Equus caballus WDR44 WD repeat domain 44

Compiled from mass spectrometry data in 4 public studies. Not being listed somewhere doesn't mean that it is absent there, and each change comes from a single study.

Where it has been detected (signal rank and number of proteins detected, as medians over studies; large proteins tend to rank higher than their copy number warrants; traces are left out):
right atrium — no. 1100 of 3900 (2 studies, 570 to 1700)
left ventricle — no. 1100 of 3600 (2 studies, 590 to 1600)
left atrium — no. 1100 of 3800 (2 studies, 600 to 1700)
myofibroblasts — no. 1300 of 3200 (1 study)
right ventricle — no. 1800 of 4600 (1 study)
superficial digital flexor tendon — no. 2600 of 4600 (1 study)
common digital extensor tendon — no. 2500 of 3800 (1 study)
deep digital flexor tendon — no. 2500 of 3900 (1 study)